## GYP1 – GTPase-activating protein GYP1 in Saccharomyces cerevisiae

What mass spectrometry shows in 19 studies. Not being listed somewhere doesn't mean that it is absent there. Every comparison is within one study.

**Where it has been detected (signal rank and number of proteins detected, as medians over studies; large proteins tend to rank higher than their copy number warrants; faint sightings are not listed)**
• cultured cells — #2400 of 3900 (12 studies, middle half 2000 to 2600)

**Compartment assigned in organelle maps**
• golgi apparatus — yeast cells

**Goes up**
• 8 mM DTT (2 h) vs untreated, in whole-cell homogenate of Saccharomyces cerevisiae (strain SSY122) cells grown in SCD medium: 2.4x (n=3)
• ethanol vs glucose as carbon source, wild type, in Saccharomyces cerevisiae cells: 1.7x (n=4)

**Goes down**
• oleate vs glucose as carbon source, in whole cells of Saccharomyces cerevisiae strain BY4741: 1.8x (n=4)

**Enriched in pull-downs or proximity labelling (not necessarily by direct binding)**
• UV-crosslinked photoreactive cholesterol pull-down vs non-crosslinked control, in cytosol fraction of Saccharomyces cerevisiae enriched for sterol-binding proteins, captured with photoreactive clickable cholesterol: 3.5x (n=4)
• eGFP-Atg8 pull-down (wild-type Ede1) vs untagged control, in anti-GFP pull-downs from rapamycin-treated Saccharomyces cerevisiae cells: 19x (n=4)
• eGFP-Atg8 pull-down (Ede1 AIM mutant) vs untagged control, in anti-GFP pull-downs from rapamycin-treated Saccharomyces cerevisiae cells: 23x (n=4)
• eGFP-Atg8 pull-down vs untagged control, in anti-GFP pull-downs from rapamycin-treated Saccharomyces cerevisiae cells: 4.1x (n=4)

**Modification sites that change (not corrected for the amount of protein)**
• S104 phosphorylation (Q08484): nitrogen starvation vs exponential growth, wild type, in Saccharomyces cerevisiae wild-type cells grown in synthetic dextrose complete medium: 1.9x higher (n=6)
• S107 phosphorylation (Q08484): rim15 deletion vs wild type, both treated with rapamycin for 1 h, in Saccharomyces cerevisiae cells grown in synthetic dextrose complete medium: 4.2x lower (n=3)
• S107 phosphorylation (Q08484): nitrogen starvation vs exponential growth, wild type, in Saccharomyces cerevisiae wild-type cells grown in synthetic dextrose complete medium: 2.8x lower (n=6)
• S107 phosphorylation (Q08484): starvation vs exponential growth, in Saccharomyces cerevisiae BY4741 cells: 2.2x lower (n=2)
• S195 phosphorylation (Q08484): nitrogen starvation vs exponential growth, wild type, in Saccharomyces cerevisiae wild-type cells grown in synthetic dextrose complete medium: 1.8x lower (n=6)
• S200 phosphorylation (Q08484): nitrogen starvation vs exponential growth, wild type, in Saccharomyces cerevisiae wild-type cells grown in synthetic dextrose complete medium: 2.1x lower (n=6)
• S215 phosphorylation (Q08484): starvation vs exponential growth, in Saccharomyces cerevisiae BY4741 cells: 3x lower (n=2)
• S53 phosphorylation (Q08484): nitrogen starvation vs exponential growth, wild type, in Saccharomyces cerevisiae wild-type cells grown in synthetic dextrose complete medium: 2.3x lower (n=6)
• S69 phosphorylation (Q08484): rapamycin for 1 h vs untreated, in npr1 deletion cells, in Saccharomyces cerevisiae cells grown in synthetic dextrose complete medium: 2.6x lower (n=3)
• S69 phosphorylation (Q08484): heat shock vs exponential growth, both untreated, in Saccharomyces cerevisiae cells grown in SD medium: quantified only in exponential untreated (n=3)
• S69 phosphorylation (Q08484): nitrogen starvation vs exponential growth, wild type, in Saccharomyces cerevisiae wild-type cells grown in synthetic dextrose complete medium: 1.7x lower (n=6)
• S87 phosphorylation (Q08484): rapamycin for 1 h vs untreated, in npr1 deletion cells, in Saccharomyces cerevisiae cells grown in synthetic dextrose complete medium: 2.4x lower (n=3)
• S87 phosphorylation (Q08484): heat shock vs exponential growth, both untreated, in Saccharomyces cerevisiae cells grown in SD medium: 6x lower (n=3)
• S91 phosphorylation (Q08484): rapamycin for 1 h vs untreated, in npr1 deletion cells, in Saccharomyces cerevisiae cells grown in synthetic dextrose complete medium: 2.2x higher (n=3)
• S91 phosphorylation (Q08484): heat shock vs exponential growth, both untreated, in Saccharomyces cerevisiae cells grown in SD medium: 4.8x lower (n=3)
• S91 phosphorylation (Q08484): starvation vs exponential growth, in Saccharomyces cerevisiae BY4741 cells: 1.9x lower (n=2)
• T49 phosphorylation (Q08484): nitrogen starvation vs exponential growth, wild type, in Saccharomyces cerevisiae wild-type cells grown in synthetic dextrose complete medium: 2.8x lower (n=6)
• T555 phosphorylation (Q08484): nitrogen starvation vs exponential growth, wild type, in Saccharomyces cerevisiae wild-type cells grown in synthetic dextrose complete medium: 1.8x lower (n=6)
• T68 phosphorylation (Q08484): nitrogen starvation vs exponential growth, wild type, in Saccharomyces cerevisiae wild-type cells grown in synthetic dextrose complete medium: 1.6x lower (n=6)